Title: Metabolite shares of total signal in resting mouse bone marrow-derived macrophages (GC-TOF MS)

Bone marrow cells from wild-type mice were differentiated into macrophages, treated with a PBS vehicle for 24 hours, then washed, pelleted and frozen. The extracts were profiled by gas chromatography–time-of-flight mass spectrometry, which covers mainly small polar metabolites such as amino acids, organic acids, sugars, sugar phosphates and free fatty acids.

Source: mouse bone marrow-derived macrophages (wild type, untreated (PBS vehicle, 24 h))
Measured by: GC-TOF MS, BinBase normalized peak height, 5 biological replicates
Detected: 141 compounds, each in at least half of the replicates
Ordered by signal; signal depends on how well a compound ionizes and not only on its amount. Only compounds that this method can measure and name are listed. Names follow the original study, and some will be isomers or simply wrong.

metabolite,found in
Stearic acid,5/5
Taurine,5/5
Aspartic acid,5/5
Glutamic acid,5/5
Pyroglutamic acid,5/5
Pyrophosphate,5/5
Phosphate,5/5
myo-Inositol,5/5
Alanine,5/5
AMP,5/5
Serine,5/5
Tyrosine,5/5
Myristic acid,5/5
Isoleucine,5/5
Creatinine,5/5
Glycine,5/5
Glucose,5/5
Phosphoethanolamine,5/5
Palmitic acid,5/5
Valine,5/5
Citric acid,5/5
Leucine,5/5
Phenylalanine,5/5
Threonine,5/5
Cysteine,5/5
Glycerol 3-phosphate,5/5
Glutathione,5/5
Proline,5/5
Methionine,5/5
Ethanolamine,5/5
Heptadecanoic acid,5/5
Lysine,5/5
Lactic acid,5/5
Itaconic acid,5/5
Tryptophan,5/5
Malic acid,5/5
Ala-Ala,5/5
Arachidic acid,5/5
Pelargonic acid,5/5
Lauric acid,5/5
Inosine,5/5
UMP,5/5
beta-Alanine,5/5
Oleic acid,5/5
N-Acetylgalactosamine,5/5
Pyruvic acid,5/5
"2,5-Dihydroxypyrazine",5/5
Pentadecanoic acid,5/5
2-Hydroxyvaleric acid,5/5
Fumaric acid,5/5
Nicotinamide,5/5
Histidine,5/5
Benzoic acid,5/5
Caprylic acid,5/5
N-Acetylaspartic acid,5/5
Cholesterol,5/5
Serotonin,5/5
Glucose 1-phosphate,5/5
Putrescine,5/5
Cysteinylglycine,5/5
Urea,5/5
IMP,5/5
Tagatose,5/5
Ornithine,5/5
Hexitol,5/5
Shikimic acid,5/5
Aminomalonic acid,5/5
Hypoxanthine,5/5
Isoheptadecanoic acid,5/5
Succinic acid,5/5
Nonadecanoic acid,5/5
beta-Sitosterol,5/5
2-Oxoadipic acid,5/5
Uric acid,5/5
Asparagine,5/5
Epinephrine,5/5
Cystine,5/5
UDP-glucuronic acid,5/5
Behenic acid,5/5
Erythritol,5/5
Palmitoleic acid,5/5
Fructose,5/5
Adenine,5/5
2-Hydroxyglutaric acid,5/5
5'-Methylthioadenosine,5/5
Xanthine,5/5
CMP,5/5
Glutamine,5/5
Maltose,5/5
"3,6-Anhydrogalactose",5/5
Hexonic acid,5/5
Parabanic acid,5/5
Octadecanol,5/5
Capric acid,5/5
Mannose,5/5
Glycyl-Tyrosine,5/5
Arabitol,5/5
Citrulline,5/5
Lyxitol,5/5
UDP-N-acetylglucosamine,5/5
Xylose,5/5
Sorbitol,5/5
Isothreonic acid,5/5
Allantoic acid,5/5
5-Methoxytryptamine,5/5
Nicotinic acid,5/5
Cytidine,5/5
Galactose,5/5
Methyl galactoside,5/5
Dodecanol,5/5
Pyridoxal 5'-phosphate,5/5
Cytosine,5/5
2-Oxoglutaric acid,5/5
Fructose 6-phosphate,5/5
Mannitol,5/5
Hexuronic acid,5/5
Homoserine,5/5
Oxalic acid,5/5
Fructose 1-phosphate,5/5
Ribitol,5/5
Glycolic acid,5/5
Ribose,5/5
Sulfuric acid,5/5
MG 18:0,5/5
6-Deoxyglucose,5/5
Adenosine,5/5
Glucose 6-phosphate,5/5
Ribose 5-phosphate,5/5
Glyceric acid,5/5
Uracil,5/5
Guanosine,5/5
3-Phosphoglyceric acid,5/5
Glycerol 2-phosphate,5/5
Hexose 6-phosphate,5/5
Xylitol,5/5
Azelaic acid,5/5
Phosphoenolpyruvic acid,5/5
"Fructose 1,6-bisphosphate",5/5
Aconitic acid,5/5
Pantothenic acid,5/5
Xylulose,4/5

Amino acids such as aspartate and glutamate rank near the top alongside taurine, which macrophages accumulate as an osmolyte and antioxidant. Free fatty acids such as stearic and palmitic acid are common in GC-MS cell extracts, but part of their signal can come from labware background. Itaconic acid is already detectable at a low share in these unstimulated cells.